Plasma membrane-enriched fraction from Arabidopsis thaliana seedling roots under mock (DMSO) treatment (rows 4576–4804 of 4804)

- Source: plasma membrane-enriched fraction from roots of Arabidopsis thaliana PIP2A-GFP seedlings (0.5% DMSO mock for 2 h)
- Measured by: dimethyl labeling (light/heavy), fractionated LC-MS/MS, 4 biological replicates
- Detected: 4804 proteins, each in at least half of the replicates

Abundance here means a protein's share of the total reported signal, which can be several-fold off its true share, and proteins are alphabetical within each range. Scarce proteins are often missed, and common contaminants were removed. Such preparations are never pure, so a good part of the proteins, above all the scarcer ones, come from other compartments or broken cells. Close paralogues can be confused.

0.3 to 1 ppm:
AGO2 (Protein argonaute 2) [Q9SHF3]; AT1G07840 (Sas10/Utp3/C1D family); At1g09920 (TRAF-type zinc finger-related) [AT1G09920]; AT1G30070 (SGS domain-containing protein); AT1G31870.2 (unknown protein); At1g32860 (Glucan endo-1,3-beta-glucosidase 11) [Q8L868]: annotated in: secreted and cell wall; At1g66800 (NAD(P)-binding Rossmann-fold superfamily protein) [AT1G66800]; AT1G67590 (Remorin family protein); At1g68650 (GDT1-like protein 5) [Q9SX28]: annotated in: membrane; At1g72550 (Phenylalanine--tRNA ligase beta subunit, cytoplasmic) [Q9SGE9]: annotated in: cytoplasm and cytosol; At2g19490 (DNA repair protein recA homolog 3, mitochondrial) [Q9ZUP2]: annotated in: mitochondrion; At2g27090 (Protein of unknown function (DUF630 and DUF632)) [AT2G27090]; At2g33435 (RNA-binding (RRM/RBD/RNP motifs) family protein) [AT2G33435]; At3g04600 (Tryptophan--tRNA ligase, cytoplasmic) [Q9SR15]: annotated in: cytoplasm and cytosol; At3g19120 (PIF / Ping-Pong family of plant transposases) [AT3G19120]; At3g21100 (RNA-binding (RRM/RBD/RNP motifs) family protein) [AT3G21100]; At3g22290 (Endoplasmic reticulum vesicle transporter protein) [AT3G22290]; AT3G62200.1 (Putative endonuclease or glycosyl hydrolase); At4g14145 (unknown protein) [AT4G14145]; At4g19610 (nucleotide binding) [AT4G19610]; AT4G36580.1 (AAA-type ATPase family protein); At4g37300 (maternal effect embryo arrest 59) [AT4G37300]; AT5G08450.3 (FUNCTIONS IN: molecular_function unknown); At5g14240 (Thioredoxin superfamily protein) [AT5G14240]; At5g42350/At5g42360 (F-box/kelch-repeat protein At5g42350) [Q9FII2]; BIG1 (Brefeldin A-inhibited guanine nucleotide-exchange protein 1) [F4JSZ5]: annotated in: cytoplasm and cytosol; CLC-F (Chloride channel protein CLC-f) [Q8RXR2]: annotated in: membrane; CRWN4/BCAT5 (Protein CROWDED NUCLEI 4) [Q9FLH0]: annotated in: nucleus and nucleoplasm; CSLA9/CSLA11 (Glucomannan 4-beta-mannosyltransferase 9) [Q9LZR3]: annotated in: Golgi; DCP5-L (Decapping 5-like protein) [Q9FH77]: annotated in: cytoplasm and p-body.
DEK2 (DEK domain-containing chromatin-associated protein 2) [Q84JB7]: annotated in: nucleus and nucleolus; ENP1 (Bystin) [Q8RWS4]: annotated in: nucleus and nucleolus; GRXS15 (Monothiol glutaredoxin-S15, mitochondrial) [Q8LBK6]: annotated in: mitochondrion; GRXS17 (Monothiol glutaredoxin-S17) [Q9ZPH2]: annotated in: cytoplasm; ICR2 (Interactor of constitutive active ROPs 2, chloroplastic) [Q9ZQC5]: annotated in: plastid and chloroplast; IMPDH (Inosine-5'-monophosphate dehydrogenase 1) [P47996]: annotated in: cytoplasm; KIN14J (Kinesin-like protein KIN-14J) [B3H6Z8]; NAA25 (N-terminal acetyltransferase B complex auxiliary subunit NAA25) [F4KEY9]: annotated in: cytoplasm; NOB1 (RNA-binding NOB1-like protein) [Q9FLL1]: annotated in: nucleus and nucleoplasm; NOC4 (Protein NUCLEOLAR COMPLEX ASSOCIATED 4) [F4IMH3]: annotated in: nucleus and nucleolus; PAA2 (Proteasome subunit alpha type-6-B) [O81147]: annotated in: cytoplasm and nucleus; PER51 (Peroxidase 51) [Q9SZE7]: annotated in: secreted; PHOT2 (Phototropin-2) [P93025]: annotated in: cell membrane; PP2C63 (Probable protein phosphatase 2C 63) [O81760]; PXG4 (Probable peroxygenase 4) [Q9CAB7]: annotated in: lipid droplet; RABH1E/RABH1D (Ras-related protein RABH1e) [Q9LFT9]: annotated in: Golgi; SCPL51 (Serine carboxypeptidase-like 51) [Q67Y83]: annotated in: secreted; SD113 (G-type lectin S-receptor-like serine/threonine-protein kinase SD1-13) [Q9LPZ9]: annotated in: cell membrane; TFIIB1 (Transcription initiation factor IIB-1) [P48512]: annotated in: nucleus; UPL1 (E3 ubiquitin-protein ligase UPL1) [Q8GY23]; XYN2 (Endo-1,4-beta-xylanase 2) [O80596].

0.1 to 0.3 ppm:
2MMP (Metalloendoproteinase 2-MMP) [O04529]: annotated in: cell membrane; 4CL2 (4-coumarate--CoA ligase 2) [Q9S725]; AHA8 (ATPase 8, plasma membrane-type) [Q9M2A0]: annotated in: membrane; AIR9 (187-kDa microtubule-associated protein AIR9) [F4IIU4]: annotated in: cytoplasm and cell cortex; AL7 (PHD finger protein ALFIN-LIKE 7) [Q8LA16]: annotated in: nucleus; At1g06710 (Pentatricopeptide repeat-containing protein At1g06710, mitochondrial) [Q9M9X9]: annotated in: mitochondrion; AT1G10040 (alpha/beta-Hydrolases superfamily protein); At1g27150 (Tetratricopeptide repeat (TPR)-like superfamily protein) [AT1G27150]; At1g27700 (Syntaxin/t-SNARE family protein) [AT1G27700]; At1g29020 (Calcium-binding EF-hand family protein) [AT1G29020]; At1g35220 (unknown protein) [AT1G35220]; At1g43910 (AAA-ATPase At1g43910) [Q9LP11]: annotated in: membrane; At1g47980 (unknown protein) [AT1G47980]; At1g58060 (DExH-box ATP-dependent RNA helicase DExH7, chloroplastic) [F4I9Q5]: annotated in: plastid and chloroplast; At1g80320 (2-oxoglutarate (2OG) and Fe(II)-dependent oxygenase superfamily protein) [AT1G80320]; At1g80500 (SNARE-like superfamily protein) [AT1G80500]; At2g18770 (P-loop containing nucleoside triphosphate hydrolases superfamily protein) [AT2G18770]; At2g20330 (Transducin/WD40 repeat-like superfamily protein) [AT2G20330]; At2g36650 (unknown protein) [AT2G36650]; At3g18640 (Zinc finger CCCH domain-containing protein 38) [Q9LIH5]; AT3G23540 (alpha/beta-Hydrolases superfamily protein); AT3G27350 (unknown protein); At3g27700 (Zinc finger CCCH domain-containing protein 41) [Q9LVX1]; AT3G49400 (Transducin/WD40 repeat-like superfamily protein); At3g55800 (Sedoheptulose-1,7-bisphosphatase, chloroplastic) [P46283]: annotated in: plastid and chloroplast; At3g58140 (Phenylalanine--tRNA ligase, chloroplastic/mitochondrial) [Q94K73]: annotated in: plastid and chloroplast; At3g58180 (Deoxyhypusine hydroxylase) [Q94JW0]; AT4G14350.3 (AGC (cAMP-dependent, cGMP-dependent and protein kinase C) kinase family protein); AT4G16070 (Mono-/di-acylglycerol lipase, N-terminal).
AT4G22320 (unknown protein); At4g23540 (ARM repeat superfamily protein) [AT4G23540]; At4g28440 (Uncharacterized protein At4g28440) [O49453]; At4g32050 (neurochondrin family protein) [AT4G32050]; At4g39280 (Phenylalanine--tRNA ligase alpha subunit, cytoplasmic) [Q9T034]: annotated in: cytoplasm and cytosol; At5g13760 (Plasma-membrane choline transporter family protein) [AT5G13760]; AT5G16550.1 (unknown protein); At5g18250 (unknown protein) [AT5G18250]; AT5G23510 (unknown protein); At5g28460/At3g61520 (Pentatricopeptide repeat-containing protein At5g28460) [Q9LKU8]; AT5G40660.1 (ATP12 protein-related); AT5G45730.1 (Cysteine/Histidine-rich C1 domain family protein); At5g51520 (Plant invertase/pectin methylesterase inhibitor superfamily protein) [AT5G51520]; At5g53320 (Probable inactive receptor kinase At5g53320) [Q9FK10]: annotated in: membrane; AT5G58930.1 (Protein of unknown function (DUF740)); AT5G64710.2 (Putative endonuclease or glycosyl hydrolase); ATL51 (RING-H2 finger protein ATL51) [Q9SRQ8]: annotated in: membrane; CABIN1 (Calcineurin-binding protein 1) [F4JV59]: annotated in: nucleus; CAMTA3 (Calmodulin-binding transcription activator 3) [Q8GSA7]: annotated in: nucleus; CARB (Carbamoyl phosphate synthase arginine-specific large chain, chloroplastic) [Q42601]: annotated in: plastid and chloroplast; CDC73 (Protein CDC73 homolog) [Q9LJ87]: annotated in: nucleus; CESA8 (Cellulose synthase A catalytic subunit 8 [UDP-forming]) [Q8LPK5]: annotated in: cell membrane; CHR5 (Protein CHROMATIN REMODELING 5) [F4IV99]: annotated in: nucleus; CIPK2 (CBL-interacting serine/threonine-protein kinase 2) [Q9LYQ8]; CRWN2 (Protein CROWDED NUCLEI 2) [Q9SAF6]: annotated in: nucleus and nucleoplasm; CSU2 (Protein COP1 SUPPRESSOR 2) [F4HVZ5]: annotated in: nucleus; CUL3A (Cullin-3A) [Q9ZVH4]; DEGP7 (Protease Do-like 7) [Q8RY22]: annotated in: cytoplasm; DRIP1 (E3 ubiquitin protein ligase DRIP1) [Q9M9Y4]: annotated in: nucleus.
EXO70B2 (Exocyst complex component EXO70B2) [Q9LMJ4]: annotated in: cytoplasmic vesicle and phagosome; FAB1D (Putative 1-phosphatidylinositol-3-phosphate 5-kinase FAB1D) [Q9XID0]; FH5 (Formin-like protein 5) [Q94B77]: annotated in: membrane; FKBP43 (Peptidyl-prolyl cis-trans isomerase FKBP43) [F4J9Q6]; GDH1/GDH3 (Glycine cleavage system H protein 1, mitochondrial) [P25855]: annotated in: mitochondrion; GRIP (Protein GRIP) [Q8S2T0]: annotated in: Golgi; GT-3A (Trihelix transcription factor GT-3a) [Q9SDW0]: annotated in: nucleus; HSP17.6A/HSP17.8 (17.6 kDa class I heat shock protein 1) [Q9XIE3]: annotated in: cytoplasm; IMPA9 (Importin subunit alpha-9) [F4KF65]: annotated in: nucleus; INVA (Alkaline/neutral invertase A, mitochondrial) [Q9FXA8]: annotated in: mitochondrion; JAL36 (Jacalin-related lectin 36) [Q9LIF8]; KIN14H (Kinesin-like protein KIN-14H) [F4HZF0]; KIN4A (Kinesin-like protein KIN-4A) [Q8GS71]: annotated in: cytoplasm and cytoskeleton; KIN5D (Kinesin-like protein KIN-5D) [Q9LZU5]: annotated in: cytoplasm and cytoskeleton; MBD10 (Methyl-CpG-binding domain-containing protein 10) [Q9XI36]: annotated in: nucleus; MDH3 (Malate dehydrogenase 3, cytoplasmic) [Q9FJU0]: annotated in: cytoplasm; MDN1 (Midasin) [A0A1P8AUY4]: annotated in: nucleus and nucleolus; MRF1 (MA3 DOMAIN-CONTAINING TRANSLATION REGULATORY FACTOR 1) [Q94BR1]: annotated in: nucleus and cytoplasm; MSL3 (Mechanosensitive ion channel protein 3, chloroplastic) [Q8L7W1]: annotated in: plastid and chloroplast; NBP35 (Cytosolic Fe-S cluster assembly factor NBP35) [Q8H1Q2]: annotated in: cytoplasm; NPF2.13 (Protein NRT1/ PTR FAMILY 2.13) [Q8RX77]: annotated in: cell membrane; NPY5 (Phototropic-responsive NPH3 family protein NPY5) [Q0WL52]: annotated in: cell membrane and cytoplasm; NRP (DCD domain-containing protein NRP) [Q8RXN8]: annotated in: cytoplasm; OEP61 (Outer envelope protein 61) [B7ZWR6]: annotated in: endoplasmic reticulum and plastid; PAP1/PAP2 (Probable plastid-lipid-associated protein 1, chloroplastic) [O81439]: annotated in: plastid and chloroplast; PAT (Bifunctional aspartate aminotransferase and glutamate/aspartate-prephenate aminotransferase) [Q9SIE1]: annotated in: plastid and chloroplast; PCH1 (Protein PHOTOPERIODIC CONTROL OF HYPOCOTYL 1) [Q84V03]: annotated in: nucleus; PCMP-A3 (Pentatricopeptide repeat-containing protein At1g71460, chloroplastic) [Q9C9I3]: annotated in: plastid and chloroplast; PDP1 (PWWP domain-containing protein 1) [F4K4D6]: annotated in: nucleus.
PERK4/PERK5/PERK6/… (Proline-rich receptor-like protein kinase PERK4) [Q9ZNQ8]: annotated in: cell membrane; PHYB (Phytochrome B) [P14713]: annotated in: cytoplasm and nucleus; POL (Protein phosphatase 2C 32) [Q8RWN7]: annotated in: nucleus; PRP40B (Pre-mRNA-processing protein 40B) [F4JCC1]: annotated in: nucleus; PRS5 (Ribose-phosphate pyrophosphokinase 5, chloroplastic) [O64888]: annotated in: plastid and chloroplast; PRT6 (E3 ubiquitin-protein ligase PRT6) [F4KCC2]; PUB1 (Probable ubiquitin conjugation factor E4) [Q9LF41]: annotated in: cytoplasm and nucleus; RAD23D (Ubiquitin receptor RAD23d) [Q84L30]: annotated in: nucleus and cytoplasm; RBM25 (RNA-binding motif protein 25) [Q8VY15]: annotated in: nucleus; RBP47C (Polyadenylate-binding protein RBP47C) [Q9SX79]: annotated in: nucleus and cytoplasmic granule; RECA (DNA repair protein recA homolog 1, chloroplastic) [Q39199]: annotated in: plastid and chloroplast; REF6 (Lysine-specific demethylase REF6) [Q9STM3]: annotated in: nucleus; RH10 (DEAD-box ATP-dependent RNA helicase 10) [Q8GY84]: annotated in: nucleus and nucleolus; RH42 (DEAD-box ATP-dependent RNA helicase 42) [Q8H0U8]: annotated in: nucleus; ROS3 (Protein REPRESSOR OF SILENCING 3) [Q9FGT1]: annotated in: nucleus and nucleolus; RRA2 (Arabinosyltransferase RRA2) [Q9C9Q5]: annotated in: Golgi; RRC1 (Protein RRC1) [Q9C5J3]: annotated in: nucleus; SDP6 (Glycerol-3-phosphate dehydrogenase SDP6, mitochondrial) [Q9SS48]: annotated in: mitochondrion; SEC15A (Exocyst complex component SEC15A) [Q9LXX6]: annotated in: cytoplasm and cytosol; SGT1A (Protein SGT1 homolog A) [Q9SUR9]; SHM7 (Serine hydroxymethyltransferase 7) [Q84WV0]: annotated in: cytoplasm; SMC3 (Structural maintenance of chromosomes protein 3) [Q56YN8]: annotated in: nucleus and cytoplasm; SNL2 (Paired amphipathic helix protein Sin3-like 2) [Q9LFQ3]: annotated in: nucleus; SRC2 (Protein SRC2 homolog) [O04023]: annotated in: endoplasmic reticulum and protein storage vacuole membrane; SRR1 (Protein SENSITIVITY TO RED LIGHT REDUCED 1) [Q8GWZ6]: annotated in: cytoplasm and nucleus; SYN4 (Sister chromatid cohesion 1 protein 4) [Q8W1Y0]: annotated in: nucleus and chromosome; SYP41 (Tlg2p-like protein a) [O65359]: annotated in: Golgi; TOL4 (TOM1-like protein 4) [Q6NQK0]: annotated in: cytoplasm and membrane; TOL5 (TOM1-like protein 5) [Q9FFQ0]: annotated in: cytoplasm and membrane.
TON1B (Protein TONNEAU 1b) [Q9FQ24]: annotated in: cytoplasm and cytoskeleton; TON2 (Probable serine/threonine-protein phosphatase 2A regulatory subunit B'' subunit TON2) [Q9FEE2]: annotated in: cytoplasm and cytoskeleton; UBP8 (Ubiquitin carboxyl-terminal hydrolase 8) [Q9C585]; UBP9/UBP10 (Ubiquitin carboxyl-terminal hydrolase 9) [Q93Y01]; UGP1 (UTP--glucose-1-phosphate uridylyltransferase 1) [P57751]: annotated in: cytoplasm; UVH3 (DNA repair protein UVH3) [Q9ATY5]: annotated in: nucleus; WDR55 (WD repeat-containing protein 55) [O80775]: annotated in: nucleus and cytoplasm; YSL3 (Metal-nicotianamine transporter YSL3) [Q2EF88]: annotated in: membrane.

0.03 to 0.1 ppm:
ALN (Allantoinase) [Q94AP0]; APS4 (ATP sulfurylase 4, chloroplastic) [Q9S7D8]; APUM2 (Pumilio homolog 2) [Q9ZW06]; AT1G25260.1 (Ribosomal protein L10 family protein); At1g32810 (RING/FYVE/PHD zinc finger superfamily protein) [AT1G32810]; At1g48970 (NagB/RpiA/CoA transferase-like superfamily protein) [AT1G48970]; AT1G62305 (Core-2/I-branching beta-1,6-N-acetylglucosaminyltransferase family protein); AT2G38695 (unknown protein); At3g03940 (Protein kinase family protein) [AT3G03940]; At3g15800 (Glycosyl hydrolase superfamily protein) [AT3G15800]; AT3G47000 (Glycosyl hydrolase family protein); AT3G49990.1 (unknown protein); AT4G02720.1 (unknown protein); At4g34950 (Major facilitator superfamily protein) [AT4G34950]; AT5G35690.1; AT5G38350.1 (Disease resistance protein (NBS-LRR class) family); AT5G42840.2 (Cysteine/Histidine-rich C1 domain family protein); At5g48320 (Cysteine/Histidine-rich C1 domain family protein) [AT5G48320]; At5g59530 (1-aminocyclopropane-1-carboxylate oxidase homolog 11) [Q9LTH8].
AT5G64130 (cAMP-regulated phosphoprotein 19-related protein); AT5G65180 (ENTH/VHS family protein); AUL1 (Auxilin-like protein 1) [Q9FWS1]; CHR28 (Helicase-like transcription factor CHR28) [Q94BR5]; CRP1 (Pentatricopeptide repeat-containing protein At5g42310, chloroplastic) [Q8L844]; DSP4 (Phosphoglucan phosphatase DSP4, chloroplastic) [Q9FEB5]; DTX42 (Protein DETOXIFICATION 42) [Q9SYD6]; EX2 (Protein EXECUTER 2, chloroplastic) [Q94AT5]; FAS4 (ATP-dependent RNA helicase DEAH13) [Q9C813]; GAUT3 (Probable galacturonosyltransferase 3) [Q0WQD2]; HMGB7 (High mobility group B protein 7) [Q8LDF9]; HSFA6b/HSFA7A (Heat stress transcription factor A-6b) [Q9LUH8]; ILR1 (IAA-amino acid hydrolase ILR1) [P54968]; JMJ28 (Lysine-specific demethylase JMJ28) [Q8H1S7]; KIN14M/KIN14N (Kinesin-like protein KIN-14M) [P46864]; MCM7 (DNA replication licensing factor MCM7) [P43299]; OBE4 (Protein OBERON 4) [Q84TI3]; PIRL3 (Plant intracellular Ras-group-related LRR protein 3) [Q8W4Q3]; PSA3 (Photosystem I assembly factor PSA3, chloroplastic) [Q9M3C6].
RPN2B (26S proteasome non-ATPase regulatory subunit 1 homolog B) [Q9MAT0]; SMC2-1 (Structural maintenance of chromosomes protein 2-1) [Q9C5Y4]; SWI3B (SWI/SNF complex subunit SWI3B) [Q84JG2].

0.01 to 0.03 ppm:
ASHH2 (Histone-lysine N-methyltransferase ASHH2) [Q2LAE1]; At1g33040 (Nascent polypeptide-associated complex subunit alpha-like protein 5) [Q8LGC6]; At1g51580 (RNA-binding KH domain-containing protein) [AT1G51580]; At2g37660 (Uncharacterized protein At2g37660, chloroplastic) [O80934]; AT3G47250.3 (Plant protein of unknown function (DUF247)); At5g54540 (Uncharacterized protein) [AT5G54540]; CHIP (E3 ubiquitin-protein ligase CHIP) [Q9SRS9]; GEBP (GLABROUS1 enhancer-binding protein) [Q9ASZ1]; PCMP-E58 (Pentatricopeptide repeat-containing protein At1g43980, mitochondrial) [Q9LP03]; SAC3B (SAC3 family protein B) [F4JAU2]; SPS1 (Sucrose-phosphate synthase 1) [Q94BT0]; TPS22 (Terpenoid synthase 22) [Q9LQ27].

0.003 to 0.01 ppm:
VPS35B (Vacuolar protein sorting-associated protein 35B) [F4I0P8]: annotated in: cytoplasm and endosome membrane.